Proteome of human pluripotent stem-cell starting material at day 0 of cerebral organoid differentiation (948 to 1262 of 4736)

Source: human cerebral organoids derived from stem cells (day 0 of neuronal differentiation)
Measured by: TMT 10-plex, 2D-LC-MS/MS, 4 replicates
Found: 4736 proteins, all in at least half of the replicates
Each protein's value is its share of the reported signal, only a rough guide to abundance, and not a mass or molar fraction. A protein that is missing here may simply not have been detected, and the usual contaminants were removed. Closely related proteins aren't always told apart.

Rank	Gene name	Protein name	Share (%)	Found in
948	STRBP	Spermatid perinuclear RNA-binding protein	0.02	4/4
949	SNW1	SNW domain-containing protein 1	0.02	4/4
950	ABCD3	ATP-binding cassette sub-family D member 3	0.02	4/4
951	B4DLN1	Mitochondrial dicarboxylate carrier	0.02	4/4
952	SGPL1	Sphingosine-1-phosphate lyase 1	0.02	4/4
953	KPNA4	Importin subunit alpha-3	0.02	4/4
954	MRPL39	Large ribosomal subunit protein mL39	0.02	4/4
955	SRRM2	Serine/arginine repetitive matrix protein 2	0.02	4/4
956	NDUFS2	NADH dehydrogenase [ubiquinone] iron-sulfur protein 2, mitochondrial	0.02	4/4
957	EPHX1	Epoxide hydrolase 1	0.02	4/4
958	MAPK1	Mitogen-activated protein kinase 1	0.02	4/4
959	MRPL11	Large ribosomal subunit protein uL11m	0.02	4/4
960	HDHD5	Haloacid dehalogenase-like hydrolase domain-containing 5	0.02	4/4
961	RAC1/RAC2	Ras-related C3 botulinum toxin substrate 1	0.02	4/4
962	SNRPA	U1 small nuclear ribonucleoprotein A	0.02	4/4
963	AK3	GTP:AMP phosphotransferase AK3, mitochondrial	0.02	4/4
964	SRP72	Signal recognition particle subunit SRP72	0.02	4/4
965	DNM1L	Dynamin-1-like protein	0.02	4/4
966	TBCA	Tubulin-specific chaperone A	0.019	4/4
967	MRTO4	mRNA turnover protein 4 homolog	0.019	4/4
968	MRPL28	Large ribosomal subunit protein bL28m	0.019	4/4
969	GABARAPL2	Gamma-aminobutyric acid receptor-associated protein-like 2	0.019	4/4
970	TRIM2	Tripartite motif-containing protein 2	0.019	4/4
971	ELAVL3	ELAV-like protein 3	0.019	4/4
972	FEN1	Flap endonuclease 1	0.019	4/4
973	ALDH4A1	Delta-1-pyrroline-5-carboxylate dehydrogenase, mitochondrial	0.019	4/4
974	RUFY3	Protein RUFY3	0.019	4/4
975	RDH11	Retinol dehydrogenase 11	0.019	4/4
976	KRT19	Keratin, type I cytoskeletal 19	0.019	4/4
977	MAP2K2	Dual specificity mitogen-activated protein kinase kinase 2	0.019	4/4
978	MYO6	Unconventional myosin-VI	0.019	4/4
979	AIMP1	Aminoacyl tRNA synthase complex-interacting multifunctional protein 1	0.019	4/4
980	IST1	IST1 homolog	0.019	4/4
981	RALA	Ras-related protein Ral-A	0.019	4/4
982	GPM6A	Neuronal membrane glycoprotein M6-a	0.019	4/4
983	STOML2	Stomatin-like protein 2, mitochondrial	0.019	4/4
984	HIBCH	3-hydroxyisobutyryl-CoA hydrolase, mitochondrial	0.019	4/4
985	ALDH9A1	4-trimethylaminobutyraldehyde dehydrogenase	0.019	4/4
986	ARPC3	Actin-related protein 2/3 complex subunit 3	0.019	4/4
987	DHCR7	7-dehydrocholesterol reductase	0.019	4/4
988	SNX2	Sorting nexin-2	0.019	4/4
989	AP2M1	AP-2 complex subunit mu	0.019	4/4
990	NSFL1C	NSFL1 cofactor p47	0.019	4/4
991	HMGB3	High mobility group protein B3	0.019	4/4
992	NDUFA4	Cytochrome c oxidase subunit NDUFA4	0.019	4/4
993	RO60	RNA-binding protein RO60	0.019	4/4
994	SUPT5H	Transcription elongation factor SPT5	0.019	4/4
995	CUL3	Cullin-3	0.019	4/4
996	UBE2L3/UBE2L5	Ubiquitin-conjugating enzyme E2 L3	0.019	4/4
997	DDAH1	N(G),N(G)-dimethylarginine dimethylaminohydrolase 1	0.019	4/4
998	MAPT	Microtubule-associated protein tau	0.019	4/4
999	DCX	Neuronal migration protein doublecortin	0.019	4/4
1000	MRPL15	Large ribosomal subunit protein uL15m	0.019	4/4
1001	DDX55	ATP-dependent RNA helicase DDX55	0.019	4/4
1002	AGRN	Agrin	0.019	4/4
1003	SEPTIN3	Neuronal-specific septin-3	0.019	4/4
1004	RSF1	Remodeling and spacing factor 1	0.019	4/4
1005	KIF2A	Kinesin-like protein KIF2A	0.019	4/4
1006	TECR	Very-long-chain enoyl-CoA reductase	0.019	4/4
1007	FBLL1	RNA 2'-O-methyltransferase FBLL1	0.019	4/4
1008	UBE2V1	Ubiquitin-conjugating enzyme E2 variant 1	0.019	4/4
1009	PPT1	Palmitoyl-protein thioesterase 1	0.019	4/4
1010	AP1G1	AP-1 complex subunit gamma-1	0.019	4/4
1011	MIF	Macrophage migration inhibitory factor	0.019	4/4
1012	BRIX1	Ribosome biogenesis protein BRX1 homolog	0.018	4/4
1013	SOD1	Superoxide dismutase [Cu-Zn]	0.018	4/4
1014	HDGF	Hepatoma-derived growth factor	0.018	4/4
1015	NDUFA10	NADH dehydrogenase [ubiquinone] 1 alpha subcomplex subunit 10, mitochondrial	0.018	4/4
1016	NCKAP1	Nck-associated protein 1	0.018	4/4
1017	VANGL2	Vang-like protein 2	0.018	4/4
1018	BPHL	Serine hydrolase BPHL	0.018	4/4
1019	RPL8	Large ribosomal subunit protein uL2	0.018	4/4
1020	STT3B	Dolichyl-diphosphooligosaccharide--protein glycosyltransferase subunit STT3B	0.018	4/4
1021	SRC	Proto-oncogene tyrosine-protein kinase Src	0.018	4/4
1022	TAF15	TATA-binding protein-associated factor 2N	0.018	4/4
1023	ABHD10	Palmitoyl-protein thioesterase ABHD10, mitochondrial	0.018	4/4
1024	FLOT1	Flotillin-1	0.018	4/4
1025	BUD31	Protein BUD31 homolog	0.018	4/4
1026	CAPZA1	F-actin-capping protein subunit alpha-1	0.018	4/4
1027	COPS4	COP9 signalosome complex subunit 4	0.018	4/4
1028	ETF1	Eukaryotic peptide chain release factor subunit 1	0.018	4/4
1029	ARHGDIA	Rho GDP-dissociation inhibitor 1	0.018	4/4
1030	HINT2	Adenosine 5'-monophosphoramidase HINT2	0.018	4/4
1031	EIF3D	Eukaryotic translation initiation factor 3 subunit D	0.018	4/4
1032	PGAM5	Serine/threonine-protein phosphatase PGAM5, mitochondrial	0.018	4/4
1033	DHX30	ATP-dependent RNA helicase DHX30	0.018	4/4
1034	UFL1	E3 UFM1-protein ligase 1	0.018	4/4
1035	USP39	Ubiquitin carboxyl-terminal hydrolase 39	0.018	4/4
1036	PPP2R5D	Serine/threonine-protein phosphatase 2A 56 kDa regulatory subunit delta isoform	0.018	4/4
1037	NEDD4L	E3 ubiquitin-protein ligase NEDD4-like	0.018	4/4
1038	SEPTIN11	Septin-11	0.018	4/4
1039	CAPRIN1	Caprin-1	0.018	4/4
1040	NUDC	Nuclear migration protein nudC	0.018	4/4
1041	IVD	Isovaleryl-CoA dehydrogenase, mitochondrial	0.018	4/4
1042	ZFR	Zinc finger RNA-binding protein	0.018	4/4
1043	TLN1	Talin-1	0.018	4/4
1044	CDC42	Cell division control protein 42 homolog	0.018	4/4
1045	RAB18	Ras-related protein Rab-18	0.018	4/4
1046	NUDT5	ADP-sugar pyrophosphatase	0.018	4/4
1047	MAP4	Microtubule-associated protein 4	0.018	4/4
1048	ATP1B1	Sodium/potassium-transporting ATPase subunit beta-1	0.018	4/4
1049	IPO9	Importin-9	0.017	4/4
1050	COPG2	Coatomer subunit gamma-2	0.017	4/4
1051	RAB3A	Ras-related protein Rab-3A	0.017	4/4
1052	ECI2	Enoyl-CoA delta isomerase 2	0.017	4/4
1053	LGALS3BP	Galectin-3-binding protein	0.017	4/4
1054	STX1B	Syntaxin-1B	0.017	4/4
1055	GAA	Lysosomal alpha-glucosidase	0.017	4/4
1056	SMS	Spermine synthase	0.017	4/4
1057	PSMA5	Proteasome subunit alpha type-5	0.017	4/4
1058	USP11	Ubiquitin carboxyl-terminal hydrolase 11	0.017	4/4
1059	TXNDC17	Thioredoxin domain-containing protein 17	0.017	4/4
1060	ECH1	Delta(3,5)-Delta(2,4)-dienoyl-CoA isomerase, mitochondrial	0.017	4/4
1061	PPIF	Peptidyl-prolyl cis-trans isomerase F, mitochondrial	0.017	4/4
1062	PLXNA1	Plexin-A1	0.017	4/4
1063	EIF1AX/EIF1AY	Eukaryotic translation initiation factor 1A, X-chromosomal	0.017	4/4
1064	BLMH	Bleomycin hydrolase	0.017	4/4
1065	HSPB1	Heat shock protein beta-1	0.017	4/4
1066	CASK	Peripheral plasma membrane protein CASK	0.017	4/4
1067	PSMA2	Proteasome subunit alpha type-2	0.017	4/4
1068	SRRM1	Serine/arginine repetitive matrix protein 1	0.017	4/4
1069	ISYNA1	Inositol-3-phosphate synthase 1	0.017	4/4
1070	KTN1	Kinectin	0.017	4/4
1071	PLXNB2	Plexin-B2	0.017	4/4
1072	UGDH	UDP-glucose 6-dehydrogenase	0.017	4/4
1073	TSFM	Elongation factor Ts, mitochondrial	0.017	4/4
1074	SLC25A4	ADP/ATP translocase 1	0.017	4/4
1075	ANP32A	Acidic leucine-rich nuclear phosphoprotein 32 family member A	0.017	4/4
1076	CDK1	Cyclin-dependent kinase 1	0.017	4/4
1077	TOMM5	Mitochondrial import receptor subunit TOM5 homolog	0.017	4/4
1078	RPS27	Small ribosomal subunit protein eS27	0.017	4/4
1079	QKI	KH domain-containing RNA-binding protein QKI	0.017	4/4
1080	SGTA	Small glutamine-rich tetratricopeptide repeat-containing protein alpha	0.017	4/4
1081	PSMB1	Proteasome subunit beta type-1	0.017	4/4
1082	NAT10	RNA cytidine acetyltransferase	0.017	4/4
1083	DYNC1LI2	Cytoplasmic dynein 1 light intermediate chain 2	0.017	4/4
1084	RBBP7	Histone-binding protein RBBP7	0.017	4/4
1085	ACTN1	Alpha-actinin-1	0.017	4/4
1086	MCU	Calcium uniporter protein, mitochondrial	0.017	4/4
1087	SFXN1	Sideroflexin-1	0.017	4/4
1088	TJP1	Tight junction protein 1	0.017	4/4
1089	CTNNA2	Catenin alpha-2	0.017	4/4
1090	UMPS	Uridine 5'-monophosphate synthase	0.017	4/4
1091	FKBP10	Peptidyl-prolyl cis-trans isomerase FKBP10	0.017	4/4
1092	RPL32	Large ribosomal subunit protein eL32	0.017	4/4
1093	CYP2S1	Cytochrome P450 2S1	0.017	4/4
1094	PMPCB	Mitochondrial-processing peptidase subunit beta	0.017	4/4
1095	COPS2	COP9 signalosome complex subunit 2	0.017	4/4
1096	VRK1	Serine/threonine-protein kinase VRK1	0.016	4/4
1097	APEH	Acylamino-acid-releasing enzyme	0.016	4/4
1098	AAAS	Aladin	0.016	4/4
1099	PSMB3	Proteasome subunit beta type-3	0.016	4/4
1100	XPO5	Exportin-5	0.016	4/4
1101	NOP2	28S rRNA (cytosine(4447)-C(5))-methyltransferase	0.016	4/4
1102	ZC2HC1A	Zinc finger C2HC domain-containing protein 1A	0.016	4/4
1103	PGM1	Phosphoglucomutase-1	0.016	4/4
1104	YKT6	Synaptobrevin homolog YKT6	0.016	4/4
1105	NAPA	Alpha-soluble NSF attachment protein	0.016	4/4
1106	MCCC2	Methylcrotonoyl-CoA carboxylase beta chain, mitochondrial	0.016	4/4
1107	WLS	Protein wntless homolog	0.016	4/4
1108	RBPMS	RNA-binding protein with multiple splicing	0.016	4/4
1109	RPS26/RPS26P11	Small ribosomal subunit protein eS26	0.016	4/4
1110	SLC2A1	Solute carrier family 2, facilitated glucose transporter member 1	0.016	4/4
1111	MAP4K4	Mitogen-activated protein kinase kinase kinase kinase 4	0.016	4/4
1112	OXCT1	Succinyl-CoA:3-ketoacid coenzyme A transferase 1, mitochondrial	0.016	4/4
1113	CPSF1	Cleavage and polyadenylation specificity factor subunit 1	0.016	4/4
1114	MYO1B	Unconventional myosin-Ib	0.016	4/4
1115	SMARCE1	SWI/SNF-related matrix-associated actin-dependent regulator of chromatin subfamily E member 1	0.016	4/4
1116	NCBP1	Nuclear cap-binding protein subunit 1	0.016	4/4
1117	ATP2B1	Plasma membrane calcium-transporting ATPase 1	0.016	4/4
1118	TIA1	Cytotoxic granule associated RNA binding protein TIA1	0.016	4/4
1119	ASS1	Argininosuccinate synthase	0.016	4/4
1120	MRPL37	Large ribosomal subunit protein mL37	0.016	4/4
1121	SCFD1	Sec1 family domain-containing protein 1	0.016	4/4
1122	SEC63	Translocation protein SEC63 homolog	0.016	4/4
1123	MARCKSL1	MARCKS-related protein	0.016	4/4
1124	HSDL1	Inactive hydroxysteroid dehydrogenase-like protein 1	0.016	4/4
1125	EPCAM	Epithelial cell adhesion molecule	0.016	4/4
1126	RPL36	Large ribosomal subunit protein eL36	0.016	4/4
1127	EEA1	Early endosome antigen 1	0.016	4/4
1128	KIF1A	Kinesin-like protein KIF1A	0.016	4/4
1129	CISD1	CDGSH iron-sulfur domain-containing protein 1	0.016	4/4
1130	NEFM	Neurofilament medium polypeptide	0.016	4/4
1131	LRP8	Low-density lipoprotein receptor-related protein 8	0.016	4/4
1132	RFC5	Replication factor C subunit 5	0.016	4/4
1133	CPSF3	Cleavage and polyadenylation specificity factor subunit 3	0.016	4/4
1134	SLC16A1	Monocarboxylate transporter 1	0.016	4/4
1135	VBP1	Prefoldin subunit 3	0.016	4/4
1136	DARS2	Aspartate--tRNA ligase, mitochondrial	0.016	4/4
1137	THY1	Thy-1 membrane glycoprotein	0.016	4/4
1138	TIMM50	Mitochondrial import inner membrane translocase subunit TIM50	0.015	4/4
1139	SAFB2	Scaffold attachment factor B2	0.015	4/4
1140	CYFIP2	Cytoplasmic FMR1-interacting protein 2	0.015	4/4
1141	GM2A	Ganglioside GM2 activator	0.015	4/4
1142	EIF5	Eukaryotic translation initiation factor 5	0.015	4/4
1143	LAMP2	Lysosome-associated membrane glycoprotein 2	0.015	4/4
1144	COPG1	Coatomer subunit gamma-1	0.015	4/4
1145	UBA2	SUMO-activating enzyme subunit 2	0.015	4/4
1146	ANK2	Ankyrin-2	0.015	4/4
1147	TIMM44	Mitochondrial import inner membrane translocase subunit TIM44	0.015	4/4
1148	BCAP31	B-cell receptor-associated protein 31	0.015	4/4
1149	EBNA1BP2	Probable rRNA-processing protein EBP2	0.015	4/4
1150	FABP7	Fatty acid-binding protein, brain	0.015	4/4
1151	SLC25A12	Electrogenic aspartate/glutamate antiporter SLC25A12, mitochondrial	0.015	4/4
1152	EIF2S2	Eukaryotic translation initiation factor 2 subunit 2	0.015	4/4
1153	DYNLL1	Dynein light chain 1, cytoplasmic	0.015	4/4
1154	LMF1	Lipase maturation factor 1	0.015	4/4
1155	PSME1	Proteasome activator complex subunit 1	0.015	4/4
1156	SCRIB	Protein scribble homolog	0.015	4/4
1157	ATAD1	Outer mitochondrial transmembrane helix translocase	0.015	4/4
1158	COLGALT1	Procollagen galactosyltransferase 1	0.015	4/4
1159	LAMC1	Laminin subunit gamma-1	0.015	4/4
1160	MYBBP1A	Myb-binding protein 1A	0.015	4/4
1161	WDR12	Ribosome biogenesis protein WDR12	0.015	4/4
1162	TAGLN3	Transgelin-3	0.015	4/4
1163	CSNK2B	Casein kinase II subunit beta	0.015	4/4
1164	DDX50	ATP-dependent RNA helicase DDX50	0.015	4/4
1165	TNPO3	Transportin-3	0.015	4/4
1166	SEC11A	Signal peptidase complex catalytic subunit SEC11A	0.015	4/4
1167	GPX8	Probable glutathione peroxidase 8	0.015	4/4
1168	WDR36	WD repeat-containing protein 36	0.015	4/4
1169	OSBPL8	Oxysterol-binding protein-related protein 8	0.015	4/4
1170	RNMT	mRNA cap guanine-N(7) methyltransferase	0.015	4/4
1171	YWHAH	14-3-3 protein eta	0.015	4/4
1172	ADSL	Adenylosuccinate lyase	0.015	4/4
1173	PLS3	Plastin-3	0.015	4/4
1174	SCCPDH	Saccharopine dehydrogenase-like oxidoreductase	0.015	4/4
1175	DAP3	Small ribosomal subunit protein mS29	0.015	4/4
1176	PRKRA	Interferon-inducible double-stranded RNA-dependent protein kinase activator A	0.015	4/4
1177	VPS29	Vacuolar protein sorting-associated protein 29	0.015	4/4
1178	ALYREF	THO complex subunit 4	0.014	4/4
1179	GNAI3	Guanine nucleotide-binding protein G(i) subunit alpha-3	0.014	4/4
1180	LPCAT1	Lysophosphatidylcholine acyltransferase 1	0.014	4/4
1181	TPP2	Tripeptidyl-peptidase 2	0.014	4/4
1182	RAD21	Double-strand-break repair protein rad21 homolog	0.014	4/4
1183	SNRPE	Small nuclear ribonucleoprotein E	0.014	4/4
1184	GRPEL1	GrpE protein homolog 1, mitochondrial	0.014	4/4
1185	SCRN1	Secernin-1	0.014	4/4
1186	SRSF11	Serine/arginine-rich splicing factor 11	0.014	4/4
1187	AFDN	Afadin	0.014	4/4
1188	EIF3I	Eukaryotic translation initiation factor 3 subunit I	0.014	4/4
1189	STXBP1	Syntaxin-binding protein 1	0.014	4/4
1190	XPOT	Exportin-T	0.014	4/4
1191	ELP1	Elongator complex protein 1	0.014	4/4
1192	RPL36A/RPL36AL	Large ribosomal subunit protein eL42	0.014	3/4
1193	CDC42BPB	Serine/threonine-protein kinase MRCK beta	0.014	4/4
1194	CTR9	RNA polymerase-associated protein CTR9 homolog	0.014	4/4
1195	EIF4E	Eukaryotic translation initiation factor 4E	0.014	4/4
1196	DIABLO	Diablo IAP-binding mitochondrial protein	0.014	4/4
1197	CHAMP1	Chromosome alignment-maintaining phosphoprotein 1	0.014	4/4
1198	SERPINB9	Serpin B9	0.014	4/4
1199	AHNAK	Neuroblast differentiation-associated protein AHNAK	0.014	4/4
1200	HNRNPLL	Heterogeneous nuclear ribonucleoprotein L-like	0.014	4/4
1201	G3BP2	Ras GTPase-activating protein-binding protein 2	0.014	4/4
1202	ASPH	Aspartyl/asparaginyl beta-hydroxylase	0.014	4/4
1203	PPAT	Amidophosphoribosyltransferase	0.014	4/4
1204	SH3PXD2B	SH3 and PX domain-containing protein 2B	0.014	4/4
1205	RNH1	Ribonuclease inhibitor	0.014	4/4
1206	CENPV	Centromere protein V	0.014	4/4
1207	GPS1	COP9 signalosome complex subunit 1	0.014	4/4
1208	RPS6KA3	Ribosomal protein S6 kinase alpha-3	0.014	4/4
1209	POGZ	Pogo transposable element with ZNF domain	0.014	4/4
1210	PHF5A	PHD finger-like domain-containing protein 5A	0.014	4/4
1211	HLA-A	HLA class I histocompatibility antigen, A alpha chain	0.014	4/4
1212	SPTBN2	Spectrin beta chain, non-erythrocytic 2	0.014	4/4
1213	MYDGF	Myeloid-derived growth factor	0.014	4/4
1214	ATP6V0A1	V-type proton ATPase 116 kDa subunit a 1	0.014	4/4
1215	L1CAM	Neural cell adhesion molecule L1	0.014	4/4
1216	ACSL4	Long-chain-fatty-acid--CoA ligase 4	0.014	4/4
1217	MYO18A	Unconventional myosin-XVIIIa	0.014	4/4
1218	RHOT1	Mitochondrial Rho GTPase 1	0.014	4/4
1219	YWHAB	14-3-3 protein beta/alpha	0.014	4/4
1220	RAB3GAP2	Rab3 GTPase-activating protein non-catalytic subunit	0.014	4/4
1221	CCDC47	PAT complex subunit CCDC47	0.014	4/4
1222	GCDH	Glutaryl-CoA dehydrogenase, mitochondrial	0.014	4/4
1223	FLOT2	Flotillin-2	0.014	4/4
1224	HINT1	Adenosine 5'-monophosphoramidase HINT1	0.014	4/4
1225	RPS28	Small ribosomal subunit protein eS28	0.014	4/4
1226	PRPF31	U4/U6 small nuclear ribonucleoprotein Prp31	0.014	4/4
1227	GNA13	Guanine nucleotide-binding protein subunit alpha-13	0.013	4/4
1228	CNOT1	CCR4-NOT transcription complex subunit 1	0.013	4/4
1229	DBT	Lipoamide acyltransferase component of branched-chain alpha-keto acid dehydrogenase complex, mitochondrial	0.013	4/4
1230	PDCD6	Programmed cell death protein 6	0.013	4/4
1231	PRPF3	U4/U6 small nuclear ribonucleoprotein Prp3	0.013	4/4
1232	LRRC40	Leucine-rich repeat-containing protein 40	0.013	4/4
1233	SRP68	Signal recognition particle subunit SRP68	0.013	4/4
1234	EIF1	Eukaryotic translation initiation factor 1	0.013	4/4
1235	COPE	Coatomer subunit epsilon	0.013	4/4
1236	AGK	Acylglycerol kinase, mitochondrial	0.013	4/4
1237	NUCB1	Nucleobindin-1	0.013	4/4
1238	RPA2	Replication protein A 32 kDa subunit	0.013	4/4
1239	DDX19A/DDX19B	ATP-dependent RNA helicase DDX19A	0.013	4/4
1240	DNAJC8	DnaJ homolog subfamily C member 8	0.013	4/4
1241	CARS1	Cysteine--tRNA ligase, cytoplasmic	0.013	4/4
1242	LIG3	DNA ligase 3	0.013	4/4
1243	KPNA6/KPNA5	Importin subunit alpha-7	0.013	4/4
1244	SLC25A22	Mitochondrial glutamate carrier 1	0.013	4/4
1245	EPB41L1	Band 4.1-like protein 1	0.013	4/4
1246	EMC1	ER membrane protein complex subunit 1	0.013	4/4
1247	PCCA	Propionyl-CoA carboxylase alpha chain, mitochondrial	0.013	4/4
1248	ATP5MK	ATP synthase F(0) complex subunit k, mitochondrial	0.013	4/4
1249	AP3D1	AP-3 complex subunit delta-1	0.013	4/4
1250	UCHL5	Ubiquitin carboxyl-terminal hydrolase isozyme L5	0.013	4/4
1251	PTPN1	Tyrosine-protein phosphatase non-receptor type 1	0.013	4/4
1252	PSMB5	Proteasome subunit beta type-5	0.013	4/4
1253	POU3F2	POU domain, class 3, transcription factor 2	0.013	4/4
1254	ATP1B2	Sodium/potassium-transporting ATPase subunit beta-2	0.013	4/4
1255	RPL19	Large ribosomal subunit protein eL19	0.013	4/4
1256	F11R	Junctional adhesion molecule A	0.013	4/4
1257	GPX4	Phospholipid hydroperoxide glutathione peroxidase GPX4	0.013	4/4
1258	TRIP12	E3 ubiquitin-protein ligase TRIP12	0.013	4/4
1259	ERO1A	ERO1-like protein alpha	0.013	4/4
1260	ACOX1	Peroxisomal acyl-coenzyme A oxidase 1	0.013	4/4
1261	SKIC8	Superkiller complex protein 8	0.013	4/4
1262	HARS1	Histidine--tRNA ligase, cytoplasmic	0.013	4/4